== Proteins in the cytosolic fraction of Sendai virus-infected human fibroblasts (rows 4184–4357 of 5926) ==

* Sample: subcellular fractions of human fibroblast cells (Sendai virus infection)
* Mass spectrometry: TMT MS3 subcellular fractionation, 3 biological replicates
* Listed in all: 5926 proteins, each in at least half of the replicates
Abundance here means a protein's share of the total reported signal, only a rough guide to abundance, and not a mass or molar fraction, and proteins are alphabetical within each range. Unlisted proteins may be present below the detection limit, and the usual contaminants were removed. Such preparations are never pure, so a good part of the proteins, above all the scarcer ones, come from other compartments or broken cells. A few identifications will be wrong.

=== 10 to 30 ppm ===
* ACOX3 (Peroxisomal acyl-coenzyme A oxidase 3) [O15254]: known location: peroxisome
* ACP2 (Lysosomal acid phosphatase) [P11117]: known location: lysosome
* ACSF3 (Malonate--CoA ligase ACSF3, mitochondrial) [Q4G176]: known location: mitochondrion
* ADPGK (ADP-dependent glucokinase) [Q9BRR6]: known location: secreted
* AGO3 (Protein argonaute-3) [Q9H9G7]: known location: cytoplasm and p-body
* AJUBA (LIM domain-containing protein ajuba) [Q96IF1]: known location: cytoplasm and cytoskeleton
* AMFR (E3 ubiquitin-protein ligase AMFR) [Q9UKV5]: known location: endoplasmic reticulum
* ARL6IP5 (PRA1 family protein 3) [O75915]: known location: endoplasmic reticulum and cell membrane
* BMP1 (Bone morphogenetic protein 1) [P13497]: known location: Golgi and secreted
* BORCS6 (BLOC-1-related complex subunit 6) [Q96GS4]: known location: lysosome
* BRD1 (Bromodomain-containing protein 1) [O95696]: known location: nucleus and chromosome
* BRD8 (Bromodomain-containing protein 8) [Q9H0E9]: known location: nucleus
* BRD9 (Bromodomain-containing protein 9) [Q9H8M2]: known location: nucleus
* C4A (Complement C4-A) [P0C0L4]: known location: secreted and synapse
* C8orf33 (UPF0488 protein C8orf33) [Q9H7E9]
* CAB39L (Calcium-binding protein 39-like) [Q9H9S4]
* CAMKK1 (Calcium/calmodulin-dependent protein kinase kinase 1) [Q8N5S9]: known location: cytoplasm and nucleus
* CCDC18 (Coiled-coil domain-containing protein 18) [Q5T9S5]: known location: cytoplasm and cytoskeleton
* CCSER2 (Serine-rich coiled-coil domain-containing protein 2) [Q9H7U1]: known location: cytoplasm and cytoskeleton
* CDK5RAP1 (Mitochondrial tRNA methylthiotransferase CDK5RAP1) [Q96SZ6]: known location: mitochondrion
* CDK7 (Cyclin-dependent kinase 7) [P50613]: known location: nucleus and cytoplasm
* CEP89 (Centrosomal protein of 89 kDa) [Q96ST8]: known location: cytoplasm and cytosol
* CERCAM (Inactive glycosyltransferase 25 family member 3) [Q5T4B2]: known location: endoplasmic reticulum
* CHLSN (Protein cholesin) [Q9BRJ6]: known location: secreted
* CHMP4C (Charged multivesicular body protein 4c) [Q96CF2]: known location: cytoplasm and cytosol
* CHTF18 (Chromosome transmission fidelity protein 18 homolog) [Q8WVB6]: known location: nucleus
* CNPY3 (Protein canopy homolog 3) [Q9BT09]: known location: endoplasmic reticulum
* CNST (Consortin) [Q6PJW8]: known location: cell membrane and Golgi
* CORO1A (Coronin-1A) [P31146]: known location: cytoplasm and cytoskeleton
* COX15 (Heme A synthase COX15) [Q7KZN9]: known location: mitochondrion
* CRYL1 (Lambda-crystallin homolog) [Q9Y2S2]: known location: cytoplasm
* CSRP2 (Cysteine and glycine-rich protein 2) [Q16527]: known location: nucleus
* CTSZ (Cathepsin Z) [Q9UBR2]: known location: lysosome
* CUTC (Copper homeostasis protein cutC homolog) [Q9NTM9]: known location: cytoplasm and nucleus
* DCAF11 (DDB1- and CUL4-associated factor 11) [Q8TEB1]
* DCUN1D4 (DCN1-like protein 4) [Q92564]: known location: nucleus
* DHTKD1 (2-oxoadipate dehydrogenase complex component E1) [Q96HY7]: known location: mitochondrion
* DIPK1A (Divergent protein kinase domain 1A) [Q5T7M9]: known location: endoplasmic reticulum
* DNASE2 (Deoxyribonuclease-2-alpha) [O00115]: known location: lysosome
* DSTYK (Dual serine/threonine and tyrosine protein kinase) [Q6XUX3]: known location: cytoplasm and cell membrane
* EDEM1 (ER degradation-enhancing alpha-mannosidase-like protein 1) [Q92611]: known location: endoplasmic reticulum
* EFNB2 (Ephrin-B2) [P52799]: known location: cell membrane and cell junction
* EHHADH (Peroxisomal bifunctional enzyme) [Q08426]: known location: peroxisome
* EP300 (Histone acetyltransferase p300) [Q09472]: known location: cytoplasm and nucleus
* ERBB2 (Receptor tyrosine-protein kinase erbB-2) [P04626]: known location: cell membrane and cell projection
* ESCO2 (N-acetyltransferase ESCO2) [Q56NI9]: known location: nucleus and chromosome
* FAM111A (Serine protease FAM111A) [Q96PZ2]: known location: nucleus and chromosome
* FAM118A (Protein FAM118A) [Q9NWS6]: known location: membrane
* FASTKD2 (FAST kinase domain-containing protein 2, mitochondrial) [Q9NYY8]: known location: mitochondrion
* FAU (Ubiquitin-like FUBI-ribosomal protein eS30 fusion protein) [P62861]: known location: cytoplasm and nucleus
* FBH1 (F-box DNA helicase 1) [Q8NFZ0]: known location: nucleus and chromosome
* FBXO42 (F-box only protein 42) [Q6P3S6]
* FBXO5 (F-box only protein 5) [Q9UKT4]: known location: nucleus and cytoplasm
* FEM1B (Protein fem-1 homolog B) [Q9UK73]: known location: cytoplasm and nucleus
* FNBP4 (Formin-binding protein 4) [Q8N3X1]
* FST (Follistatin) [P19883]: known location: secreted and nucleus
* GALNS (N-acetylgalactosamine-6-sulfatase) [P34059]: known location: lysosome
* GATAD2B (Transcriptional repressor p66-beta) [Q8WXI9]: known location: nucleus and chromosome
* GCSH (Glycine cleavage system H protein, mitochondrial) [P23434]: known location: mitochondrion
* GEMIN8 (Gem-associated protein 8) [Q9NWZ8]: known location: nucleus and gem
* GGA2 (ADP-ribosylation factor-binding protein GGA2) [Q9UJY4]: known location: Golgi and endosome membrane
* GLT8D2 (Glycosyltransferase 8 domain-containing protein 2) [Q9H1C3]: known location: membrane
* GOLPH3L (Golgi phosphoprotein 3-like) [Q9H4A5]: known location: Golgi
* GPNMB (Transmembrane glycoprotein NMB) [Q14956]: known location: cell membrane and melanosome membrane
* GPT2 (Alanine aminotransferase 2) [Q8TD30]
* GPX1 (Glutathione peroxidase 1) [P07203]: known location: cytoplasm and mitochondrion
* GRB10 (Growth factor receptor-bound protein 10) [Q13322]: known location: cytoplasm
* HAUS1 (HAUS augmin-like complex subunit 1) [Q96CS2]: known location: cytoplasm and cytoskeleton
* HDGFL3 (Hepatoma-derived growth factor-related protein 3) [Q9Y3E1]: known location: nucleus
* IDH3G (Isocitrate dehydrogenase [NAD] subunit gamma, mitochondrial) [P51553]: known location: mitochondrion
* IGF1R (Insulin-like growth factor 1 receptor) [P08069]: known location: cell membrane
* IL18 (Interleukin-18) [Q14116]: known location: cytoplasm and cytosol
* INTS10 (Integrator complex subunit 10) [Q9NVR2]: known location: nucleus
* IP6K1 (Inositol hexakisphosphate kinase 1) [Q92551]: known location: cytoplasm and nucleus
* ISY1 (Pre-mRNA-splicing factor ISY1 homolog) [Q9ULR0]: known location: nucleus
* KCTD15 (BTB/POZ domain-containing protein KCTD15) [Q96SI1]: known location: nucleus
* KDM2A (Lysine-specific demethylase 2A) [Q9Y2K7]: known location: nucleus and nucleoplasm
* KEAP1 (Kelch-like ECH-associated protein 1) [Q14145]: known location: cytoplasm and nucleus
* LENG1 (Leukocyte receptor cluster member 1) [Q96BZ8]
* LIX1L (LIX1-like protein) [Q8IVB5]
* LONP2 (Lon protease homolog 2, peroxisomal) [Q86WA8]: known location: peroxisome
* LZTR1 (Leucine-zipper-like transcriptional regulator 1) [Q8N653]: known location: endomembrane system and recycling endosome
* MAD2L1 (Mitotic spindle assembly checkpoint protein MAD2A) [Q13257]: known location: nucleus and chromosome
* MAN1A2 (Mannosyl-oligosaccharide 1,2-alpha-mannosidase IB) [O60476]: known location: Golgi
* MCUR1 (Mitochondrial calcium uniporter regulator 1) [Q96AQ8]: known location: mitochondrion
* MEAF6 (Chromatin modification-related protein MEAF6) [Q9HAF1]: known location: nucleus and nucleolus
* MED23 (Mediator of RNA polymerase II transcription subunit 23) [Q9ULK4]: known location: nucleus
* MED4 (Mediator of RNA polymerase II transcription subunit 4) [Q9NPJ6]: known location: nucleus
* MFN1 (Mitofusin-1) [Q8IWA4]: known location: mitochondrion and cytoplasm
* MGME1 (Mitochondrial genome maintenance exonuclease 1) [Q9BQP7]: known location: mitochondrion
* MIPEP (Mitochondrial intermediate peptidase) [Q99797]: known location: mitochondrion
* MRPL3 (Large ribosomal subunit protein uL3m) [P09001]: known location: mitochondrion
* MRPS35 (Small ribosomal subunit protein mS35) [P82673]: known location: mitochondrion
* NACAD (NAC-alpha domain-containing protein 1) [O15069]: known location: cytoplasm and nucleus
* NID1 (Nidogen-1) [P14543]: known location: secreted and extracellular space
* NKTR (NK-tumor recognition protein) [P30414]: known location: cell membrane
* NRF1 (Nuclear respiratory factor 1) [Q16656]: known location: nucleus
* NTN4 (Netrin-4) [Q9HB63]: known location: secreted and extracellular space
* NUP43 (Nucleoporin Nup43) [Q8NFH3]: known location: chromosome and centromere
* OFD1 (Centriole and centriolar satellite protein OFD1) [O75665]: known location: cytoplasm and cytoskeleton
* OSBPL5 (Oxysterol-binding protein-related protein 5) [Q9H0X9]: known location: endoplasmic reticulum
* PAIP2 (Polyadenylate-binding protein-interacting protein 2) [Q9BPZ3]: known location: cytoplasm
* PCYOX1 (Prenylcysteine oxidase 1) [Q9UHG3]: known location: lysosome
* PDCD2 (Programmed cell death protein 2) [Q16342]: known location: nucleus
* PDK1 ([Pyruvate dehydrogenase (acetyl-transferring)] kinase isozyme 1, mitochondrial) [Q15118]: known location: mitochondrion
* PELP1 (Proline-, glutamic acid- and leucine-rich protein 1) [Q8IZL8]: known location: nucleus and nucleolus
* PEX14 (Peroxisomal membrane protein PEX14) [O75381]: known location: peroxisome
* PLEKHF1 (Pleckstrin homology domain-containing family F member 1) [Q96S99]: known location: nucleus and cytoplasm
* POLR1E (DNA-directed RNA polymerase I subunit RPA49) [Q9GZS1]: known location: nucleus and nucleolus
* POLR2D (DNA-directed RNA polymerase II subunit RPB4) [O15514]: known location: nucleus
* POM121 (Nuclear envelope pore membrane protein POM 121) [Q96HA1]: known location: nucleus and nuclear pore complex
* PON2 (Serum paraoxonase/arylesterase 2) [Q15165]: known location: membrane
* PPIL2 (RING-type E3 ubiquitin-protein ligase PPIL2) [Q13356]: known location: nucleus
* PPP1CC (Serine/threonine-protein phosphatase PP1-gamma catalytic subunit) [P36873]: known location: cytoplasm and nucleus
* PPP2R5A (Serine/threonine-protein phosphatase 2A 56 kDa regulatory subunit alpha isoform) [Q15172]: known location: cytoplasm and nucleus
* PRPF18 (Pre-mRNA-splicing factor 18) [Q99633]: known location: nucleus
* QRSL1 (Glutamyl-tRNA(Gln) amidotransferase subunit A, mitochondrial) [Q9H0R6]: known location: mitochondrion
* RAB22A (Ras-related protein Rab-22A) [Q9UL26]: known location: endosome membrane and cell membrane
* RBM12B (RNA-binding protein 12B) [Q8IXT5]
* RCL1 (RNA 3'-terminal phosphate cyclase-like protein) [Q9Y2P8]: known location: nucleus and nucleolus
* RCOR3 (REST corepressor 3) [Q9P2K3]: known location: nucleus
* RFX1 (MHC class II regulatory factor RFX1) [P22670]: known location: nucleus
* RGS12 (Regulator of G-protein signaling 12) [O14924]: known location: nucleus and cytoplasm
* RNASEH2C (Ribonuclease H2 subunit C) [Q8TDP1]: known location: nucleus
* RNF169 (E3 ubiquitin-protein ligase RNF169) [Q8NCN4]: known location: chromosome and nucleus
* RNF181 (E3 ubiquitin-protein ligase RNF181) [Q9P0P0]
* RPL37 (Large ribosomal subunit protein eL37) [P61927]: known location: cytoplasm
* SASS6 (Spindle assembly abnormal protein 6 homolog) [Q6UVJ0]: known location: cytoplasm and cytoskeleton
* SERF2 (Small EDRK-rich factor 2) [P84101]
* SGF29 (SAGA-associated factor 29) [Q96ES7]: known location: nucleus
* SHROOM2 (Protein Shroom2) [Q13796]: known location: apical cell membrane and cell junction
* SLC25A22 (Mitochondrial glutamate carrier 1) [Q9H936]: known location: mitochondrion
* SLC44A2 (Choline transporter-like protein 2) [Q8IWA5]: known location: cell membrane and mitochondrion
* SLC4A2 (Anion exchange protein 2) [P04920]: known location: apical cell membrane and basolateral cell membrane
* SNRPF (Small nuclear ribonucleoprotein F) [P62306]: known location: cytoplasm and cytosol
* SNX13 (Sorting nexin-13) [Q9Y5W8]: known location: early endosome membrane
* SPRYD3 (SPRY domain-containing protein 3) [Q8NCJ5]
* STX3 (Syntaxin-3) [Q13277]: known location: apical cell membrane and nucleus
* SUMF2 (Inactive C-alpha-formylglycine-generating enzyme 2) [Q8NBJ7]: known location: endoplasmic reticulum
* SUPT4H1 (Transcription elongation factor SPT4) [P63272]: known location: nucleus
* SUZ12 (Polycomb protein SUZ12) [Q15022]: known location: nucleus
* TARS3 (Threonine--tRNA ligase 2, cytoplasmic) [A2RTX5]: known location: cytoplasm and nucleus
* TBC1D7 (TBC1 domain family member 7) [Q9P0N9]: known location: lysosome and cytoplasmic vesicle
* TBC1D8 (TBC1 domain family member 8) [O95759]
* TBRG4 (FAST kinase domain-containing protein 4) [Q969Z0]: known location: mitochondrion
* TCIRG1 (V-type proton ATPase 116 kDa subunit a 3) [Q13488]: known location: membrane
* TEAD3 (Transcriptional enhancer factor TEF-5) [Q99594]: known location: nucleus
* TFB1M (Dimethyladenosine transferase 1, mitochondrial) [Q8WVM0]: known location: mitochondrion
* TNFAIP8 (Tumor necrosis factor alpha-induced protein 8) [O95379]: known location: cytoplasm
* TOE1 (Target of EGR1 protein 1) [Q96GM8]: known location: nucleus and nucleolus
* TPP1 (Tripeptidyl-peptidase 1) [O14773]: known location: lysosome and melanosome
* TPRN (Taperin) [Q4KMQ1]: known location: cell projection and stereocilium
* TRAF3IP2 (E3 ubiquitin ligase TRAF3IP2) [O43734]
* TRIM27 (Zinc finger protein RFP) [P14373]: known location: nucleus and cytoplasm
* TTC13 (Tetratricopeptide repeat protein 13) [Q8NBP0]
* TTN (Titin) [Q8WZ42]: known location: cytoplasm and nucleus
* TXN2 (Thioredoxin, mitochondrial) [Q99757]: known location: mitochondrion
* UBE2E1 (Ubiquitin-conjugating enzyme E2 E1) [P51965]: known location: nucleus
* UBE3B (Ubiquitin-protein ligase E3B) [Q7Z3V4]: known location: postsynaptic density
* USE1 (Vesicle transport protein USE1) [Q9NZ43]: known location: endoplasmic reticulum
* WDR35 (WD repeat-containing protein 35) [Q9P2L0]: known location: cytoplasm and cytoskeleton
* WDR53 (WD repeat-containing protein 53) [Q7Z5U6]
* WDR89 (WD repeat-containing protein 89) [Q96FK6]
* WRN (Bifunctional 3'-5' exonuclease/ATP-dependent helicase WRN) [Q14191]: known location: nucleus and nucleolus
* ZBTB38 (Zinc finger and BTB domain-containing protein 38) [Q8NAP3]: known location: nucleus and chromosome
* ZC3H13 (Zinc finger CCCH domain-containing protein 13) [Q5T200]: known location: nucleus and nucleoplasm
* ZEB2 (Zinc finger E-box-binding homeobox 2) [O60315]: known location: nucleus and chromosome
* ZFAND2B (AN1-type zinc finger protein 2B) [Q8WV99]: known location: endoplasmic reticulum
* ZMAT2 (Zinc finger matrin-type protein 2) [Q96NC0]: known location: nucleus
* ZNF207 (BUB3-interacting and GLEBS motif-containing protein ZNF207) [O43670]: known location: nucleus and chromosome
* ZNF217 (Zinc finger protein 217) [O75362]: known location: nucleus
* ZNF512 (Zinc finger protein 512) [Q96ME7]: known location: nucleus
* ZNF532 (Zinc finger protein 532) [Q9HCE3]: known location: nucleus
* ZNF830 (Zinc finger protein 830) [Q96NB3]: known location: nucleus and chromosome